DNALI1 Axonemal dynein light intermediate polypeptide 1, Homo sapiens

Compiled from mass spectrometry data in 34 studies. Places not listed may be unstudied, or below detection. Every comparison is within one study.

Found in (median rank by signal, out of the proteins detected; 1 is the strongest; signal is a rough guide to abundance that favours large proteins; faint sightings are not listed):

- sperm  rank 360 of 2600 (9 studies, middle half 220 to 400)
- nasal epithelium ALI culture  rank 660 of 4300 (1 study)
- nasal epithelium ALI culture (Homo sapiens with Severe acute respiratory syndrome coronavirus 2)  rank 760 of 4300 (1 study)
- mammary xenograft tumor (Homo sapiens with Mus musculus)  rank 1200 of 8100 (1 study)
- lung airway cells  rank 820 of 1500 (1 study)
- bronchoalveolar lavage fluid  rank 1500 of 4600 (1 study)
- air-liquid interface bronchial epithelial cultures (Homo sapiens with Rhinovirus C)  rank 1000 of 1900 (1 study)
- chorionic villi  rank 960 of 1500 (1 study)
- honeycomb cyst airway  rank 1500 of 3500 (1 study)
- small airway  rank 1300 of 2600 (1 study)
- heart left ventricle  rank 1400 of 2500 (1 study)
- testis  rank 2400 of 5700 (1 study)
- germinal vesicle oocytes  rank 3200 of 6000 (1 study)
- tumor  rank 3900 of 6200 (1 study)
- iPSC-derived neural cells  rank 4600 of 8300 (1 study)
- iPSC-derived dopaminergic neurons  rank 5000 of 8800 (1 study)
- lung tumor  rank 4400 of 6800 (2 studies, 4300 to 4500)

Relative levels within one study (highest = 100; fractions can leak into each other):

- T47D cells 100, MDA-MB-157 cells 20, CAL-51 cells 16, HCC1419 cells 15, down to HCC38 cells 13

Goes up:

- human IMR90 lung fibroblasts | 8 uM Bortezomib (4 h) vs untreated, proliferative cells | 2.2-fold (n=4)
- H9 human embryonic stem cells differentiating into induced neurons by NGN2 induction | day 4 vs day 0 of neuronal differentiation | 1.6-fold (n=2)
- H9 human embryonic stem cells differentiating into induced neurons by NGN2 induction | day 6 vs day 0 of neuronal differentiation | 1.6-fold (n=2)
- H9 human embryonic stem cells differentiating into induced neurons by NGN2 induction | day 8 vs day 0 of neuronal differentiation | 1.8-fold (n=2)
- H9 human embryonic stem cells differentiating into induced neurons by NGN2 induction | day 10 vs day 0 of neuronal differentiation | 2-fold (n=2)
- H9 human embryonic stem cells differentiating into induced neurons by NGN2 induction | day 12 vs day 0 of neuronal differentiation | 2.2-fold (n=2)
- human Ff-I01 iPSCs differentiated into hepatocyte-like cells in 2D culture | day 21 of differentiation vs day 0 iPSCs | 2.4-fold (n=3)
- human ReNcell neural stem cells differentiated into neurons | day 3 vs day 0 of neuronal induction, 2D culture | 2.3-fold (n=2)
- human ReNcell neural stem cells differentiated into neurons | day 8 vs day 0 of neuronal induction, 2D culture | 3.4-fold (n=2)
- human ReNcell neural stem cells differentiated into neurons | day 18 vs day 0 of neuronal induction, 2D culture | 2.2-fold (n=2)

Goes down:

- embryoid bodies differentiated from human HS980 embryonic stem cells vs human HS980 embryonic stem cells | embryoid body differentiation vs undifferentiated stem cells | 1.5-fold (n=3)
- laser-microdissected epithelial cells from human fallopian tube lesions and high-grade serous carcinoma | STIL vs FOXJ1-negative epithelium | 2.6-fold (n=8)
- laser-microdissected epithelial cells from human fallopian tube lesions and high-grade serous carcinoma | invasive carcinoma vs FOXJ1-negative epithelium | 3.5-fold (n=6)
- human IMR90 lung fibroblasts | replicative senescence vs proliferative, both treated with 8 uM Bortezomib for 4 h | 2-fold (n=4)
- early-stage non-small cell lung cancer tumours | large cell carcinoma vs adenocarcinoma | 1.5-fold (n=22)
- human MCF7 breast cancer cells | long-term estrogen-deprived (LTED) vs parental, both serum-starved and unstimulated | quantified only in parental 0 min (n=3)
- human MCF7 breast cancer cells | tamoxifen-resistant (TAMR) vs parental, both serum-starved and unstimulated | quantified only in parental 0 min (n=3)
- human MCF7 breast cancer cells | long-term estrogen-deprived (LTED) cells in their own estrogen-free medium vs parental cells in normal medium | quantified only in parental (n=3)
- human MCF7 breast cancer cells | tamoxifen-resistant (TAMR) cells with 4-hydroxytamoxifen vs parental cells in normal medium | quantified only in parental (n=3)
- human MCF7 breast cancer cells | long-term estrogen deprivation vs parental regular medium | 56-fold (n=3)
- human SH-SY5Y neuroblastoma cells | differentiation for 10 days vs undifferentiated, wild type | quantified only in WT undifferentiated (n=3)

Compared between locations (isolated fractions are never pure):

- laser-microdissected epithelial cells from human fallopian tube lesions and high-grade serous carcinoma | FOXJ1-positive vs FOXJ1-negative epithelium | 3.2-fold higher (n=25)